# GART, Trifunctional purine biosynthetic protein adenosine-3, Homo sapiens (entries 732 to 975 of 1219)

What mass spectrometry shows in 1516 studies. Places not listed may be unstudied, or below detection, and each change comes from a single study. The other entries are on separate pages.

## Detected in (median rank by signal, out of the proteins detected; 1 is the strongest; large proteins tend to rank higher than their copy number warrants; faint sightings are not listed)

  breast | #1300 of 4200 (4 studies, 430 to 1700)
  hepatocytes | #1200 of 3500 (7 studies, 980 to 2300)
  SCC-25 cells | #1100 of 3300 (1 study)
  neurons | #1500 of 5800 (1 study)
  intestinal organoid monolayers (Homo sapiens with microbial community) | #1600 of 6300 (1 study)
  epidermal keratinocytes | #1100 of 2900 (3 studies, 600 to 1700)
  carotid atherosclerotic plaque | #1300 of 4400 (1 study)
  kidney cortex | #1400 of 4600 (2 studies, 930 to 1800)
  CA1 region of hippocampus | #1500 of 5300 (1 study)
  epidermis | #910 of 2100 (4 studies, 660 to 1200)
  alveolar type 2 epithelial cells | #1000 of 2600 (1 study)
  placenta | #930 of 2100 (2 studies, 640 to 1200)
  right ventricle myocardium | #1100 of 2600 (1 study)
  hepatic progenitor cells | #1200 of 3400 (1 study)
  intracellular in epithelial cells (Pseudomonas aeruginosa with Homo sapiens) | #1300 of 4200 (1 study)
  uterine fluid | #1000 of 2400 (1 study)
  circulating osteoprogenitor cells | #1100 of 2900 (1 study)
  air-liquid interface bronchial epithelial cultures (Homo sapiens with Rhinovirus C) | #910 of 1900 (1 study)
  cardiac fibroblasts | #1200 of 3200 (2 studies, 770 to 1600)
  thoracic aorta | #1700 of 6800 (1 study)
  upper respiratory tract swabs (Homo sapiens with Severe acute respiratory syndrome coronavirus 2) | #740 of 1200 (1 study)
  urinary bladder | #1200 of 3100 (2 studies, 810 to 1600)
  middle temporal gyrus | #1200 of 3200 (1 study)
  gingiva | #820 of 1400 (1 study)
  intrahepatic cholangiocarcinoma cell lines | #1100 of 2700 (1 study)
  thrombus | #1000 of 2300 (1 study)
  sensorimotor cortex | #1200 of 3200 (1 study)
  sputum | #1100 of 2600 (1 study)
  cerebral cortex | #1600 of 5500 (5 studies, 540 to 2100)
  sperm | #1300 of 3300 (8 studies, middle half 1000 to 1400)
  paraganglioma | #1300 of 3500 (1 study)
  jejunal mucosa | #1800 of 6400 (1 study)
  HepaRG cells | #1100 of 2200 (3 studies, 970 to 1100)
  QH cells | #1300 of 3500 (1 study)
  platelets | #1300 of 3500 (5 studies, 670 to 1500)
  neutrophils | #1300 of 3100 (4 studies, 370 to 1900)
  iris | #1200 of 2800 (1 study)
  perirhinal cortex | #1600 of 4900 (1 study)
  skeletal muscle | #1200 of 2800 (10 studies, middle half 940 to 1500)
  dermal interstitial fluid | #840 of 1300 (1 study)
  placental villi | #1400 of 3200 (1 study)
  gastric tumor tissue immune cells | #970 of 1600 (1 study)
  WI-38 cells | #1200 of 2500 (1 study)
  mitral valve | #1300 of 3000 (1 study)
  prostate tumor xenograft | #940 of 1500 (1 study)
  pancreatic tumor epithelium | #1400 of 3200 (1 study)
  monocyte-derived dendritic cells | #1100 of 2100 (1 study)
  craniopharyngioma | #1500 of 3600 (1 study)
  premotor cortex | #1500 of 3700 (1 study)
  tumor-associated macrophages | #1700 of 4700 (2 studies, 490 to 2800)
  esophageal epithelium | #1200 of 2500 (1 study)
  jejunal enterocytes | #1900 of 6200 (1 study)
  heart | #1500 of 3500 (4 studies, 1000 to 2100)
  myotubes | #1200 of 2500 (3 studies, 550 to 1600)
  adrenal medulla | #1200 of 2400 (1 study)
  oral squamous cell carcinoma tissue | #1000 of 1700 (1 study)
  stratum corneum | #1500 of 3500 (1 study)
  skin mast cells | #1400 of 2900 (1 study)
  tonsil | #1500 of 3600 (2 studies, 1400 to 1600)
  MDA-MB-435 cells | #1100 of 2000 (1 study)
  appendix | #1100 of 2000 (1 study)
  ABC-1 cells | #1500 of 3300 (1 study)
  gastric tumor tissue | #990 of 1500 (1 study)
  hippocampus | #1700 of 4200 (3 studies, 1300 to 1900)
  EBC-1 cells | #1800 of 5000 (2 studies, 1700 to 2000)
  distal colon | #1000 of 1600 (1 study)
  substantia nigra | #1900 of 5000 (2 studies, 1800 to 1900)
  B cells | #1400 of 2900 (3 studies, 1300 to 1600)
  2-cell embryo | #2000 of 6100 (1 study)
  white matter | #1600 of 3600 (3 studies, 1400 to 1700)
  intermediate monocytes | #1700 of 4100 (1 study)
  carotid artery | #1200 of 2200 (1 study)
  proximal colon | #1100 of 1600 (1 study)
  kidney organoids | #1700 of 3800 (2 studies, 1200 to 2100)
  dentate gyrus | #1900 of 4900 (1 study)
  gastric tumor stroma | #1100 of 1500 (1 study)
  dorsolateral prefrontal cortex | #1500 of 2800 (1 study)
  visceral adipose tissue | #1400 of 2500 (1 study)
  PEO1 cells | #2200 of 6300 (1 study)
  germinal vesicle oocytes | #2200 of 6000 (1 study)
  induced hepatocytes | #2100 of 5900 (1 study)
  colon submucosa/wall | #1600 of 3000 (1 study)
  adipose tissue mast cells | #1500 of 3000 (1 study)
  anus | #1400 of 2600 (1 study)
  hepatocyte-like cells | #1600 of 3300 (1 study)
  temporal cortex | #2000 of 4800 (2 studies, 1400 to 2600)
  myocardium | #1500 of 2800 (1 study)
  muscle-tendon tissue | #1600 of 3000 (1 study)
  mural thrombus | #1200 of 1700 (1 study)
  type 2 skeletal muscle fibers | #1300 of 1900 (1 study)
  urine | #1400 of 2300 (1 study)
  prostate | #1500 of 2500 (3 studies, 720 to 1800)
  bile | #1300 of 2000 (2 studies, 1300 to 1400)
  pheochromocytoma cells | #1800 of 3600 (1 study)
  interventricular septum | #2200 of 5400 (1 study)
  type 1 skeletal muscle fibers | #1300 of 1900 (1 study)
  gingival crevicular fluid (Homo sapiens with microbial community) | #1500 of 2500 (1 study)
  skeletal muscle fibers | #1400 of 2200 (2 studies, 1300 to 1500)
  temporal lobe | #1900 of 3800 (1 study)
  pancreatic tumor stroma | #1300 of 1900 (1 study)
  occipital artery | #2000 of 4200 (1 study)
  soleus muscle | #2100 of 4700 (2 studies, 1300 to 3000)
  occipital cortex | #2000 of 3800 (1 study)
  exocrine pancreas parenchyma | #1600 of 2500 (1 study)
  Purkinje cells | #1900 of 3400 (1 study)
  motor cortex | #1800 of 3000 (1 study)
  cerebellum | #2000 of 3700 (4 studies, 800 to 2500)
  medulla oblongata | #1800 of 2900 (1 study)
  sonicate fluid | #1800 of 2700 (1 study)
  parietal cortex | #2100 of 3700 (1 study)
  temporal artery | #2200 of 4200 (1 study)
  honeycomb cyst airway | #2100 of 3500 (1 study)
  frontal cortex | #2300 of 4100 (3 studies, 920 to 2300)
  femoral artery | #2200 of 3600 (1 study)
  N/TERT-1 keratinocytes | #3100 of 6900 (1 study)
  right atrial appendage | #2500 of 3900 (1 study)
  bile duct | #2800 of 4600 (1 study)

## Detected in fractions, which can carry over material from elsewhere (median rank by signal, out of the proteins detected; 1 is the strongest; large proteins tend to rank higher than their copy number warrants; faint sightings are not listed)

  K562 cells, NP-40-soluble fraction | #65 of 5400 (1 study)
  HEK293T cells, gel filtration complex fractions | #41 of 1500 (1 study)
  KE-37 cells, centrosomes | #67 of 3000 (1 study)
  HEK293 cells, soluble fraction | #83 of 4300 (1 study)
  MT-2 cells, culture medium (Homo sapiens with human T-lymphotropic virus 1) | #38 of 830 (1 study)
  fibroblasts, cytosol (Homo sapiens with Murine respirovirus) | #110 of 5900 (1 study)
  fibroblasts, cytosol | #120 of 6100 (1 study)
  K562 cells, lysosomal insoluble fraction | #91 of 3600 (1 study)
  MIA PaCa-2 cells, soluble fraction | #68 of 2000 (1 study)
  MEG-01 cells, secretome | #86 of 2300 (1 study)
  C-33 A cells, cytoplasm | #99 of 2300 (1 study)
  HCT116 cells, cytoplasm | #110 of 3000 (2 studies, 69 to 160)
  MDA-MB-231 cells, sheddome supernatant | #100 of 2100 (1 study)
  H522 cells, culture medium | #89 of 1300 (1 study)
  Expi293F cells, extracellular vesicles | #150 of 2900 (1 study)
  HEK293 cells, cytosol | #130 of 2200 (2 studies, 68 to 200)
  HEK293T cells, FUS droplets | #150 of 2400 (1 study)
  lung cancer cell lines, culture medium | #200 of 4100 (1 study)
  naive pluripotent stem cells, chromatin | #270 of 5600 (1 study)
  DiFi cells, extracellular nanoparticles | #130 of 1300 (1 study)
  U937 cells, culture medium | #180 of 2100 (1 study)
  colorectal cancer cell lines, culture medium | #250 of 4100 (1 study)
  iPSC-derived cortical neurons, insoluble fraction | #230 of 3200 (1 study)
  Huh7 cells, cytoplasm | #320 of 5700 (1 study)
  HEK293F cells, cytoplasm | #320 of 5700 (1 study)
  MDS-L cells, nucleus | #210 of 2400 (1 study)
  cancer-associated fibroblasts, culture medium | #280 of 4100 (1 study)
  LAPC-4 cells, extracellular vesicles | #340 of 5600 (1 study)
  HEK293F cells, cytosol | #250 of 2900 (1 study)
  MDA-MB-468 cells, culture medium | #240 of 2400 (1 study)
  T128 cells, cell surface | #260 of 2800 (1 study)
  pancreatic cancer cell lines, cell surface | #300 of 3600 (1 study)
  U2OS cells, SDS-insoluble fraction | #160 of 1000 (1 study)
  HEK293T cells, culture medium | #210 of 1600 (1 study)
  pancreatic cancer cell lines, culture medium | #290 of 2900 (2 studies, 120 to 450)
  HNSCC cell lines, culture medium | #300 of 3000 (1 study)
  MT-2 cells, extracellular vesicles (Homo sapiens with human T-lymphotropic virus 1) | #130 of 570 (1 study)
  H1299 cells, nuclear inclusions | #320 of 3300 (1 study)
  SiHa cells, cytoplasm | #270 of 2200 (1 study)
  LS1034 cells, culture medium | #440 of 5700 (1 study)
  HEK293T cells, extracellular vesicles | #270 of 2100 (3 studies, 260 to 310)
  MIA PaCa-2 cells, culture medium | #300 of 2600 (2 studies, 290 to 300)
  primary NK cells, extracellular vesicles | #240 of 1700 (1 study)
  plasma cells, cell surface | #360 of 3500 (1 study)
  Jurkat cells, extracellular vesicles | #390 of 4100 (2 studies, 200 to 570)
  RKO cells, culture medium | #290 of 2200 (1 study)
  DOK cells, migrasomes | #290 of 2300 (1 study)
  HBEC34-KT cells, culture medium | #440 of 5000 (1 study)
  seminal plasma, extracellular vesicles | #310 of 2200 (1 study)
  PC-3 cells, extracellular vesicles | #390 of 3600 (1 study)
  keratinocytes, integrin adhesion complexes | #250 of 1500 (1 study)
  brain microvascular endothelial cells, culture medium | #270 of 1700 (1 study)
  MOLM-14 cells, extracellular vesicles | #360 of 2800 (1 study)
  PANC-1 cells, extracellular vesicles | #340 of 2500 (1 study)
  MM.1S cells, cell surface | #370 of 2900 (1 study)
  HPDE cells, culture medium | #300 of 2000 (1 study)
  NCI-H358 cells in decellularized lung scaffold, extracellular matrix extract (Homo sapiens with Rattus norvegicus) | #370 of 3000 (1 study)
  16HBE14o- cells, microvesicles | #420 of 3800 (1 study)
  HEK293 cells, culture medium | #300 of 1900 (2 studies, 290 to 310)
  HCT116 cells, membranes | #380 of 3100 (2 studies, 310 to 460)
  MOLM-13 cells, mitochondria | #320 of 2100 (1 study)
  PANC-1 cells, culture medium | #380 of 2800 (1 study)
  HEK293T cells, microsomes | #580 of 6400 (1 study)
  SUIT-2 cells, culture medium | #320 of 1900 (1 study)
  AMO-1 cells, cell surface | #380 of 2400 (2 studies, 310 to 450)
  BLaER1 cells, chromatin | #540 of 4800 (1 study)
  MCF-7 cells, extracellular vesicles | #350 of 2000 (1 study)
  HT-1197 cells, amyloid fraction | #300 of 1500 (1 study)
  BEAS-2B cells, cytoplasm | #500 of 3800 (1 study)
  SW480 cells, extracellular vesicles | #320 of 1600 (2 studies, 320 to 330)
  HCT116 cells, culture medium | #400 of 2400 (2 studies, 290 to 500)
  iPSC-derived astrocytes, extracellular vesicles (Homo sapiens with JC polyomavirus) | #490 of 3600 (1 study)
  vascular smooth muscle cells, extracellular vesicles | #520 of 3900 (1 study)
  HCT116 cells, nucleus | #490 of 3500 (1 study)
  H1703 cells, culture medium | #280 of 1100 (1 study)
  MDA-MB-231 cells, culture medium | #440 of 2700 (3 studies, 110 to 480)
  virions (Human betaherpesvirus 5 with Homo sapiens) | #440 of 2800 (1 study)
  fetal cortex cerebroids, insoluble extracellular matrix fraction | #430 of 2500 (1 study)
  pancreatic ductal adenocarcinoma cells, secretome | #480 of 3100 (1 study)
  glioblastoma cells, culture medium | #420 of 2300 (2 studies, 130 to 700)
  LN-308 cells, culture medium | #280 of 1100 (1 study)
  K562 cells, lysosomes | #540 of 3700 (1 study)
  fetal cortex cerebroids, cellular CHAPS-soluble fraction | #470 of 2700 (1 study)
  MIHA cells, extracellular vesicles | #380 of 1800 (1 study)
  LoVo cells, culture medium | #420 of 2100 (1 study)
  NGP cells, plasma membrane | #670 of 5500 (1 study)
  MDA-MB-231 cells, cytosol | #590 of 4200 (1 study)
  K562 cells, extracellular vesicles | #380 of 1700 (2 studies, 310 to 450)
  RT4 cells, amyloid fraction | #330 of 1300 (1 study)
  HepG2 cells, mitochondria | #380 of 1700 (1 study)
  BV-173 cells, cell surface | #460 of 2500 (1 study)
  iPSC-derived astrocytes, extracellular vesicles | #570 of 3600 (1 study)
  SH-SY5Y cells, mitochondria | #520 of 3000 (1 study)
  BEL-1 cells, cell surface | #460 of 2300 (1 study)
  brain microvascular endothelial cells, extracellular vesicles | #460 of 2200 (2 studies, 350 to 570)
  LoVo cells, extracellular vesicles | #440 of 2000 (1 study)
  fibroblasts, culture medium | #360 of 1300 (1 study)
  ARH-77 cells, cell surface | #490 of 2500 (1 study)
  brain microvascular endothelial cells, extracellular vesicles (Homo sapiens with Escherichia coli) | #340 of 1200 (1 study)
  HCT116 cells, extracellular vesicles | #430 of 1800 (1 study)
  kidney organoids, extracellular matrix | #590 of 3500 (1 study)
  HCT116 cells, mitochondria | #520 of 2700 (1 study)
  iPSC-derived astrocytes, culture medium | #560 of 3100 (1 study)
  MDA-MB-231 cells, extracellular vesicles | #460 of 2000 (3 studies, 420 to 530)
  spinal cord, synaptoneurosomes | #760 of 5500 (1 study)
  RPMI 8226 cells, cell surface | #550 of 2900 (2 studies, 530 to 570)
  KM12L4a cells, culture medium | #540 of 2700 (1 study)
  LNCaP cells, extracellular vesicles | #640 of 3800 (1 study)
  HUVEC, culture medium | #590 of 3100 (1 study)
  engineered vascular tissue, ECM-enriched extract (guanidine) | #940 of 7800 (1 study)
  HEK293 cells, nucleoplasm | #650 of 3700 (2 studies, 510 to 780)
  L363 cells, cell surface | #580 of 3000 (1 study)
  16HBE14o- cells, microvesicles (Homo sapiens with Mycobacteroides abscessus) | #720 of 4500 (1 study)
  fetal cortex cerebroids, soluble ECM fraction | #570 of 2800 (1 study)
  RS4;11 cells, cell surface | #560 of 2600 (1 study)
  foreskin fibroblasts, cytoplasm | #840 of 5900 (1 study)
  Man-13 embryonic stem cells, culture medium | #540 of 2300 (1 study)
  COLO 205 cells, extracellular vesicles | #510 of 2100 (1 study)
  trophectoderm stem cells, extracellular vesicles | #540 of 2300 (1 study)
  kidney organoids, cellular fraction | #730 of 4100 (1 study)
  fibroblasts, organelles (Homo sapiens with Murine respirovirus) | #940 of 6700 (1 study)
  keratinocytes, culture medium | #470 of 1600 (1 study)
  engineered vascular tissue, soluble extract | #1100 of 8100 (1 study)
  breast fibroblasts, extracellular vesicles | #520 of 1900 (1 study)
  Caco-2 cells, culture medium | #550 of 2100 (2 studies, 510 to 590)
  JEG-3 cells, extracellular vesicles | #490 of 1600 (1 study)
  SU-DHL-5 cells, chromatin | #710 of 3400 (1 study)